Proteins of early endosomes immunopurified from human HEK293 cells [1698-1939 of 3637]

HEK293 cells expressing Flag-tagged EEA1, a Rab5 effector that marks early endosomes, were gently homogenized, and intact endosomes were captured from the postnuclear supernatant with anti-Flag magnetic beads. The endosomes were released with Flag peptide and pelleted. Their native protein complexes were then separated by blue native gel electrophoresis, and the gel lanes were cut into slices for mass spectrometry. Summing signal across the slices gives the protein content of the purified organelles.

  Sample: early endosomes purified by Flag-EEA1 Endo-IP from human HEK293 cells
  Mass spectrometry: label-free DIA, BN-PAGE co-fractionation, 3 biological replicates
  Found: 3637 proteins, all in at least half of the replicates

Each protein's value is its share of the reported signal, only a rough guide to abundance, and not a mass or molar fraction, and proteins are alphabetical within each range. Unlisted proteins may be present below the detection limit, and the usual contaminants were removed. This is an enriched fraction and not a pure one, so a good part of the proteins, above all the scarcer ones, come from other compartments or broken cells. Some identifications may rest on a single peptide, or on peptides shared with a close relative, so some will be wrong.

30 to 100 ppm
  BRD4/BRD3 – Bromodomain-containing protein 4: known location: nucleus and chromosome
  C1orf159 – Uncharacterized protein C1orf159: known location: membrane
  CAP1 – Adenylyl cyclase-associated protein 1: known location: cell membrane
  CHMP2A – Charged multivesicular body protein 2a: known location: late endosome membrane and nucleus
  EMD – Emerin: known location: nucleus
  EPHA5 – Ephrin type-A receptor 5: known location: cell membrane and cell projection
  ERP29 – Endoplasmic reticulum resident protein 29: known location: endoplasmic reticulum and melanosome
  GOT1 – Aspartate aminotransferase, cytoplasmic: known location: cytoplasm
  HVCN1 – Voltage-gated hydrogen channel 1: known location: cell membrane and apical cell membrane
  PABPC1/PABPC4 – Polyadenylate-binding protein 1: known location: cytoplasm and stress granule
  PGK1 – Phosphoglycerate kinase 1: known location: cytoplasm and cytosol
  PRDX6 – Peroxiredoxin-6: known location: cytoplasm and lysosome
  PROS1 – Vitamin K-dependent protein S: known location: secreted
  RPL11 – Large ribosomal subunit protein uL5: known location: nucleus and nucleolus
  RPLP2 – Large ribosomal subunit protein P2
  SF3B2 – Splicing factor 3B subunit 2: known location: nucleus
  SLC1A4 – Neutral amino acid transporter A: known location: membrane and melanosome
  SPRY2 – Protein sprouty homolog 2: known location: cytoplasm and cytoskeleton
  TNPO3 – Transportin-3: known location: nucleus and cytoplasm
  TUBB – Tubulin beta chain: known location: cytoplasm and cytoskeleton
  TXNDC5 – Thioredoxin domain-containing protein 5: known location: endoplasmic reticulum

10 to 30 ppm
  ABCA3 – Phospholipid-transporting ATPase ABCA3: known location: endosome and multivesicular body membrane
  ABI2 – Abl interactor 2: known location: cytoplasm and nucleus
  ACSL1 – Long-chain-fatty-acid--CoA ligase 1: known location: mitochondrion and peroxisome
  ADAM17 – Disintegrin and metalloproteinase domain-containing protein 17: known location: cell membrane
  ADAM19 – Disintegrin and metalloproteinase domain-containing protein 19: known location: membrane
  ADCYAP1R1 – Pituitary adenylate cyclase-activating polypeptide type I receptor: known location: cell membrane
  ADGRL1 – Adhesion G protein-coupled receptor L1: known location: cell membrane and cell projection
  AK4 – Adenylate kinase 4, mitochondrial: known location: mitochondrion
  ALDH1B1 – Aldehyde dehydrogenase X, mitochondrial: known location: mitochondrion
  ALDH2 – Aldehyde dehydrogenase, mitochondrial: known location: mitochondrion
  ALDH9A1 – 4-trimethylaminobutyraldehyde dehydrogenase: known location: cytoplasm and cytosol
  ANGEL1 – Protein angel homolog 1
  ANKRD33B – Ankyrin repeat domain-containing protein 33B
  ANXA1 – Annexin A1: known location: nucleus and cytoplasm
  APBB1 – Amyloid beta precursor protein binding family B member 1: known location: cell membrane and cytoplasm
  ARHGDIB – Rho GDP-dissociation inhibitor 2: known location: cytoplasm and cytosol
  ATP1A2 – Sodium/potassium-transporting ATPase subunit alpha-2: known location: membrane and cell membrane
  AZGP1 – Zinc-alpha-2-glycoprotein: known location: secreted
  BAX – Apoptosis regulator BAX: known location: mitochondrion and cytoplasm
  BCOR – BCL-6 corepressor: known location: nucleus
  C3orf80 – Uncharacterized membrane protein C3orf80: known location: membrane
  CACYBP – Calcyclin-binding protein: known location: nucleus and cytoplasm
  CCDC22 – Coiled-coil domain-containing protein 22: known location: endosome and cytoplasm
  CCDC7 – Coiled-coil domain-containing protein 7
  CDC37 – Hsp90 co-chaperone Cdc37: known location: cytoplasm
  CDIPT – CDP-diacylglycerol--inositol 3-phosphatidyltransferase: known location: endoplasmic reticulum and cell membrane
  CELSR2 – Cadherin EGF LAG seven-pass G-type receptor 2: known location: cell membrane
  CEMIP – Cell migration-inducing and hyaluronan-binding protein: known location: nucleus and cytoplasm
  CERS2 – Ceramide synthase 2: known location: endoplasmic reticulum
  CFAP45 – Cilia- and flagella-associated protein 45: known location: cytoplasm and cytoskeleton
  CISD2 – CDGSH iron-sulfur domain-containing protein 2: known location: endoplasmic reticulum and mitochondrion
  CKAP4 – Cytoskeleton-associated protein 4: known location: endoplasmic reticulum and cell membrane
  CNNM2 – Metal transporter CNNM2: known location: cell membrane
  CNOT3 – CCR4-NOT transcription complex subunit 3: known location: cytoplasm and nucleus
  COA3 – Cytochrome c oxidase assembly factor 3 homolog, mitochondrial: known location: mitochondrion
  COG1 – Conserved oligomeric Golgi complex subunit 1: known location: Golgi
  COL13A1 – Collagen alpha-1(XIII) chain: known location: cell membrane and postsynaptic cell membrane
  CORO7/PAM16 – Coronin-7: known location: Golgi and cytoplasmic vesicle
  CRAT – Carnitine O-acetyltransferase: known location: endoplasmic reticulum and peroxisome
  CRIM1 – Cysteine-rich motor neuron 1 protein: known location: secreted and cell membrane
  CSNK1E – Casein kinase I isoform epsilon: known location: cytoplasm and nucleus
  CSPG4 – Chondroitin sulfate proteoglycan 4: known location: cell membrane and apical cell membrane
  CTSO – Cathepsin O: known location: lysosome
  CTTN – Src substrate cortactin: known location: cytoplasm and cytoskeleton
  CTXN1 – Cortexin-1: known location: membrane
  CUL1 – Cullin-1
  CYBRD1 – Plasma membrane ascorbate-dependent reductase CYBRD1: known location: cell membrane and apical cell membrane
  CYRIB – CYFIP-related Rac1 interactor B: known location: membrane and mitochondrion
  DAB2 – Disabled homolog 2: known location: cytoplasm and cytoplasmic vesicle
  DDX23 – Probable ATP-dependent RNA helicase DDX23: known location: nucleus and chromosome
  DDX3X – ATP-dependent RNA helicase DDX3X: known location: cell membrane and nucleus
  DDX5/DDX17 – Probable ATP-dependent RNA helicase DDX5: known location: nucleus and nucleolus
  DHRS7 – Dehydrogenase/reductase SDR family member 7: known location: endoplasmic reticulum
  DLG1 – Disks large homolog 1: known location: cell membrane and basolateral cell membrane
  DLST – Dihydrolipoyllysine-residue succinyltransferase component of 2-oxoglutarate dehydrogenase complex, mitochondrial: known location: mitochondrion and nucleus
  DNAJB11 – DnaJ homolog subfamily B member 11: known location: endoplasmic reticulum
  EFNA1 – Ephrin-A1: known location: cell membrane and secreted
  EFR3A – Protein EFR3 homolog A: known location: cell membrane and cytoplasm
  EHD1 – EH domain-containing protein 1: known location: recycling endosome membrane and early endosome membrane
  EHD3 – EH domain-containing protein 3: known location: recycling endosome membrane and cell membrane
  EPB41L2 – Band 4.1-like protein 2: known location: cytoplasm and cytoskeleton
  EPB41L3 – Band 4.1-like protein 3: known location: cytoplasm and cytoskeleton
  ERGIC3 – Endoplasmic reticulum-Golgi intermediate compartment protein 3: known location: endoplasmic reticulum and Golgi
  ERH – Enhancer of rudimentary homolog: known location: nucleus
  ETFDH – Electron transfer flavoprotein-ubiquinone oxidoreductase, mitochondrial: known location: mitochondrion
  F2RL1 – Proteinase-activated receptor 2: known location: cell membrane
  FAM107B – Protein FAM107B
  FAM186B – Protein FAM186B
  FAM3C – Protein FAM3C: known location: secreted and cytoplasmic vesicle
  FDPS – Farnesyl pyrophosphate synthase: known location: cytoplasm
  FKBP4 – Peptidyl-prolyl cis-trans isomerase FKBP4: known location: cytoplasm and cytosol
  FMNL3/FMNL2 – Formin-like protein 3: known location: cytoplasm and cell membrane
  FSIP2 – Fibrous sheath-interacting protein 2
  FXYD6 – FXYD domain-containing ion transport regulator 6: known location: cell membrane
  FZD3 – Frizzled-3: known location: membrane and cell membrane
  GATD1 – Glutamine amidotransferase-like class 1 domain-containing protein 1: known location: secreted and early endosome
  GPR161 – G-protein coupled receptor 161: known location: cell projection and cilium membrane
  GRK6 – G protein-coupled receptor kinase 6: known location: membrane
  GRPEL1 – GrpE protein homolog 1, mitochondrial: known location: mitochondrion
  GSTP1 – Glutathione S-transferase P: known location: cytoplasm and mitochondrion
  GULP1 – PTB domain-containing engulfment adapter protein 1: known location: cytoplasm
  HIBADH – 3-hydroxyisobutyrate dehydrogenase, mitochondrial: known location: mitochondrion
  HNRNPA1 – Heterogeneous nuclear ribonucleoprotein A1: known location: nucleus and cytoplasm
  HNRNPAB – Heterogeneous nuclear ribonucleoprotein A/B: known location: nucleus and cytoplasm
  HNRNPM – Heterogeneous nuclear ribonucleoprotein M: known location: nucleus and nucleolus
  IARS2 – Isoleucine--tRNA ligase, mitochondrial: known location: mitochondrion
  IDH2 – Isocitrate dehydrogenase [NADP], mitochondrial: known location: mitochondrion
  IFNGR2 – Interferon gamma receptor 2: known location: cell membrane and cytoplasmic vesicle membrane
  IGFBP2 – Insulin-like growth factor-binding protein 2: known location: secreted
  IGFBP7 – Insulin-like growth factor-binding protein 7: known location: secreted
  ISYNA1 – Inositol-3-phosphate synthase 1: known location: cytoplasm
  ITSN1 – Intersectin-1: known location: endomembrane system and synapse
  JTB – Protein JTB: known location: membrane and mitochondrion
  KCNQ5 – Potassium voltage-gated channel subfamily KQT member 5: known location: cell membrane
  KRIT1 – Krev interaction trapped protein 1: known location: cytoplasm and cytoskeleton
  LAMA4 – Laminin subunit alpha-4: known location: secreted and extracellular space
  LIN7C – Protein lin-7 homolog C: known location: cell membrane and basolateral cell membrane
  LONP1 – Lon protease homolog, mitochondrial: known location: mitochondrion
  LRRC8D – Volume-regulated anion channel subunit LRRC8D: known location: cell membrane and endoplasmic reticulum
  ME2 – NAD-dependent malic enzyme, mitochondrial: known location: mitochondrion
  MERTK – Tyrosine-protein kinase Mer: known location: cell membrane
  MGAT5 – Alpha-1,6-mannosylglycoprotein 6-beta-N-acetylglucosaminyltransferase A: known location: Golgi and secreted
  MICA – MHC class I polypeptide-related sequence A: known location: cell membrane and cytoplasm
  MKLN1 – Muskelin: known location: cytoplasm and cytosol
  MLST8 – Target of rapamycin complex subunit LST8: known location: lysosome and cytoplasm
  MON1A – Vacuolar fusion protein MON1 homolog A
  MSN – Moesin: known location: cell membrane and cytoplasm
  MT-CO3 – Cytochrome c oxidase subunit 3: known location: mitochondrion
  MTDH – Protein LYRIC: known location: endoplasmic reticulum and nucleus
  MUSK/TIE1 – Muscle, skeletal receptor tyrosine-protein kinase: known location: postsynaptic cell membrane
  MYO6 – Unconventional myosin-VI: known location: Golgi and nucleus
  MYORG – Myogenesis-regulating glycosidase: known location: nucleus and endoplasmic reticulum
  NAMPT – Nicotinamide phosphoribosyltransferase
  NAP1L4 – Nucleosome assembly protein 1-like 4: known location: nucleus and cytoplasm
  NCCRP1 – F-box only protein 50: known location: cytoplasm
  NDUFA13 – NADH dehydrogenase [ubiquinone] 1 alpha subcomplex subunit 13: known location: mitochondrion and nucleus
  NDUFA9 – NADH dehydrogenase [ubiquinone] 1 alpha subcomplex subunit 9, mitochondrial: known location: mitochondrion
  NDUFB6 – NADH dehydrogenase [ubiquinone] 1 beta subcomplex subunit 6: known location: mitochondrion
  NIPAL3 – NIPA-like protein 3: known location: membrane
  NIPSNAP2 – Protein NipSnap homolog 2: known location: mitochondrion
  NPEPPS – Puromycin-sensitive aminopeptidase: known location: cytoplasm and cytosol
  NSRP1 – Nuclear speckle splicing regulatory protein 1: known location: nucleus
  NTN1 – Netrin-1: known location: secreted and cytoplasm
  NTRK2 – BDNF/NT-3 growth factors receptor: known location: cell membrane and endosome membrane
  OGN – Mimecan: known location: secreted and extracellular space
  OR5K3 – Olfactory receptor 5K3: known location: cell membrane
  PAICS – Bifunctional phosphoribosylaminoimidazole carboxylase/phosphoribosylaminoimidazole succinocarboxamide synthetase
  PALM2AKAP2 – PALM2-AKAP2 fusion protein: known location: apical cell membrane
  PAQR3 – Progestin and adipoQ receptor family member 3: known location: Golgi
  PARD3 – Partitioning defective 3 homolog: known location: cytoplasm and endomembrane system
  PARP1 – Poly [ADP-ribose] polymerase 1: known location: chromosome and nucleus
  PCYOX1L – Prenylcysteine oxidase 1-like: known location: secreted
  PDAP1 – 28 kDa heat- and acid-stable phosphoprotein
  PEBP1 – Phosphatidylethanolamine-binding protein 1: known location: cytoplasm
  PEF1 – Peflin: known location: cytoplasm and endoplasmic reticulum
  PEX11B – Peroxisomal membrane protein 11B: known location: peroxisome
  PKP3 – Plakophilin-3: known location: nucleus and cell junction
  PLCXD1 – PI-PLC X domain-containing protein 1: known location: cytoplasm
  PLEC – Plectin: known location: cytoplasm and cytoskeleton
  PLEKHB2 – Pleckstrin homology domain-containing family B member 2: known location: recycling endosome membrane
  PLPP2 – Phospholipid phosphatase 2: known location: membrane and cell membrane
  PMPCA – Mitochondrial-processing peptidase subunit alpha: known location: mitochondrion
  PNPT1 – Polyribonucleotide nucleotidyltransferase 1, mitochondrial: known location: cytoplasm and mitochondrion
  POFUT2 – GDP-fucose protein O-fucosyltransferase 2: known location: endoplasmic reticulum and Golgi
  POSTN – Periostin: known location: Golgi and secreted
  PPP1R21 – Protein phosphatase 1 regulatory subunit 21: known location: early endosome
  PRKCD – Protein kinase C delta type: known location: cytoplasm and perinuclear region
  PRPF19 – Pre-mRNA-processing factor 19: known location: nucleus and nucleoplasm
  PSEN2 – Presenilin-2: known location: endoplasmic reticulum and Golgi
  PSMA6 – Proteasome subunit alpha type-6: known location: cytoplasm and nucleus
  PSMB1 – Proteasome subunit beta type-1: known location: cytoplasm and nucleus
  PSMB4 – Proteasome subunit beta type-4: known location: cytoplasm and nucleus
  PSMB5 – Proteasome subunit beta type-5: known location: cytoplasm and nucleus
  PSMD14 – 26S proteasome non-ATPase regulatory subunit 14
  PSMD2 – 26S proteasome non-ATPase regulatory subunit 2
  PSMD7 – 26S proteasome non-ATPase regulatory subunit 7
  PTPRD/PTPRS – Receptor-type tyrosine-protein phosphatase delta: known location: membrane
  PTRH2 – Peptidyl-tRNA hydrolase 2, mitochondrial: known location: mitochondrion
  RAB24 – Ras-related protein Rab-24: known location: cytoplasm and cytosol
  RAB28 – Ras-related protein Rab-28: known location: cell membrane and cytoplasm
  RAB33A/RAB33B – Ras-related protein Rab-33A: known location: cell membrane
  RAB3B – Ras-related protein Rab-3B: known location: cell membrane and Golgi
  RABL3 – Rab-like protein 3
  RDX – Radixin: known location: cell membrane and cytoplasm
  ROBO2 – Roundabout homolog 2: known location: membrane
  RPL30 – Large ribosomal subunit protein eL30: known location: cytoplasm
  RPS11 – Small ribosomal subunit protein uS17: known location: cytoplasm and nucleus
  RPS26/RPS26P11 – Small ribosomal subunit protein eS26: known location: cytoplasm and cytosol
  S100A2 – Protein S100-A2
  SCCPDH – Saccharopine dehydrogenase-like oxidoreductase
  SEC11A – Signal peptidase complex catalytic subunit SEC11A: known location: endoplasmic reticulum
  SELENOP – Selenoprotein P: known location: secreted
  SERBP1 – SERPINE1 mRNA-binding protein 1: known location: cytoplasm and nucleus
  SERINC5 – Serine incorporator 5: known location: cell membrane and cytoplasm
  SF3B1 – Splicing factor 3B subunit 1: known location: nucleus
  SF3B3 – Splicing factor 3B subunit 3: known location: nucleus
  SH3BP5L – SH3 domain-binding protein 5-like
  SLC25A31 – ADP/ATP translocase 4: known location: mitochondrion and membrane
  SLC25A4 – ADP/ATP translocase 1: known location: mitochondrion and membrane
  SLC35A1 – CMP-sialic acid transporter: known location: Golgi
  SLC4A7 – Sodium bicarbonate cotransporter 3: known location: basolateral cell membrane and apical cell membrane
  SLCO4C1 – Solute carrier organic anion transporter family member 4C1: known location: basolateral cell membrane
  SMAD1 – Mothers against decapentaplegic homolog 1: known location: cytoplasm and nucleus
  SNN – Stannin: known location: mitochondrion
  SPIN1 – Spindlin-1: known location: nucleus and nucleolus
  SPON1 – Spondin-1: known location: secreted and extracellular space
  SRI – Sorcin: known location: cytoplasm and sarcoplasmic reticulum membrane
  SSB – Lupus La protein: known location: nucleus
  SYT5 – Synaptotagmin-5: known location: cytoplasmic vesicle and secretory vesicle
  SYT7 – Synaptotagmin-7: known location: cell membrane and presynaptic cell membrane
  TBRG4 – FAST kinase domain-containing protein 4: known location: mitochondrion
  TECR – Very-long-chain enoyl-CoA reductase: known location: endoplasmic reticulum
  TENM4/TENM3 – Teneurin-4: known location: cell membrane and cell projection
  TIMM44 – Mitochondrial import inner membrane translocase subunit TIM44: known location: mitochondrion
  TMCO1 – Calcium load-activated calcium channel: known location: endoplasmic reticulum and Golgi
  TMED1 – Transmembrane emp24 domain-containing protein 1: known location: cell membrane and endoplasmic reticulum
  TMED2 – Transmembrane emp24 domain-containing protein 2: known location: cytoplasmic vesicle membrane and cytoplasmic vesicle
  TMEM167A – Protein kish-A: known location: Golgi
  TMEM33 – Transmembrane protein 33: known location: endoplasmic reticulum and melanosome
  TMEM37 – Voltage-dependent calcium channel gamma-like subunit: known location: membrane
  TMEM43 – Transmembrane protein 43: known location: endoplasmic reticulum and nucleus
  TMEM74B – Transmembrane protein 74B: known location: membrane
  TNFRSF21 – Tumor necrosis factor receptor superfamily member 21: known location: cell membrane
  TOMM20 – Mitochondrial import receptor subunit TOM20 homolog: known location: mitochondrion
  TOMM40 – Mitochondrial import receptor subunit TOM40 homolog: known location: mitochondrion
  TOR1AIP2 – Torsin-1A-interacting protein 2: known location: endoplasmic reticulum and nucleus
  TOR1B – Torsin-1B: known location: endoplasmic reticulum and nucleus
  TP53I11 – Tumor protein p53-inducible protein 11: known location: membrane
  TSG101 – Tumor susceptibility gene 101 protein: known location: cytoplasm and early endosome membrane
  TSPAN5 – Tetraspanin-5: known location: cell membrane
  TXNRD3 – Thioredoxin reductase 3: known location: cytoplasm and nucleus
  UGGT1 – UDP-glucose:glycoprotein glucosyltransferase 1: known location: endoplasmic reticulum
  UNC93B1 – Protein unc-93 homolog B1: known location: endoplasmic reticulum and endosome
  UQCRC1 – Cytochrome b-c1 complex subunit 1, mitochondrial: known location: mitochondrion
  UQCRC2 – Cytochrome b-c1 complex subunit 2, mitochondrial: known location: mitochondrion
  VCL – Vinculin: known location: cell membrane and cell junction
  VIM – Vimentin: known location: cytoplasm and cytoskeleton
  VMA21 – Vacuolar ATPase assembly integral membrane protein VMA21: known location: endoplasmic reticulum and cytoplasmic vesicle
  WASL – Actin nucleation-promoting factor WASL: known location: cytoplasm and cytoskeleton
  YARS1 – Tyrosine--tRNA ligase, cytoplasmic: known location: cytoplasm and nucleus
  YWHAH – 14-3-3 protein eta